PC O-28:0

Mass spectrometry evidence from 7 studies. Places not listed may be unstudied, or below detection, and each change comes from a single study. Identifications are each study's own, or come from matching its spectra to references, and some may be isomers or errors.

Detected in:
* BT-549 cells (Homo sapiens) | 1 study
* 22Rv1 cells (Homo sapiens) | 1 study
* hepatocytes (Homo sapiens) | 1 study
* brain organoids (Homo sapiens) | 1 study
* cerebral cortex (Mus musculus) | 1 study

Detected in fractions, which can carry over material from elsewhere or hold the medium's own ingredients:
* corpus luteum, lipid droplets (Bos taurus) | 1 study

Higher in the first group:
* plasma of female mice with experimental autoimmune encephalomyelitis | lauric acid-rich diet vs normal chow, both with vehicle | 20x (n=9)

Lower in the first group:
* human iPSC-derived brain organoids | PTEN and TP53 knockout vs wild type, both 1 month old | 2.4x (n=5)
* human iPSC-derived brain organoids | PTEN, TP53, CDKN2A and CDKN2B knockout vs wild type, both 1 month old | 2.5x (n=5)
* human iPSC-derived brain organoids | PTEN and TP53 knockout vs wild type, both 4 months old | 3.3x (n=5)
* human iPSC-derived brain organoids | PTEN, TP53, CDKN2A and CDKN2B knockout vs wild type, both 4 months old | 2.7x (n=5)